Title: Peptidyl-prolyl cis-trans isomerase E (cyp33), Drosophila melanogaster

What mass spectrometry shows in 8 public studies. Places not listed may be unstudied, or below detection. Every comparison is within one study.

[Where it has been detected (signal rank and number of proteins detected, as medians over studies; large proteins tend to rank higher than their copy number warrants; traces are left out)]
  preblastoderm embryo extract — no. 1100 of 2500 (1 study)
  S2R+ cells — no. 1600 of 4200 (1 study)
  testis — no. 2000 of 5700 (1 study)
  prepupa — no. 2300 of 6900 (1 study)
  larva — no. 2600 of 5100 (2 studies, 2300 to 2900)

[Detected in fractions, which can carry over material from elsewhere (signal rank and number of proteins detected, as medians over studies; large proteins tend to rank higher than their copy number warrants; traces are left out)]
  embryo, nucleus — no. 970 of 3600 (1 study)

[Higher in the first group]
  P. entomophila infection (16 h) vs uninfected, in dissected guts of adult male Drosophila melanogaster: 2-fold (n=5)

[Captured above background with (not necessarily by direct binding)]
  poly(I:C) vs poly(C), in nucleic acid affinity pull-downs from lysates of Drosophila melanogaster S2 cells: quantified only in poly(I:C) (n=4)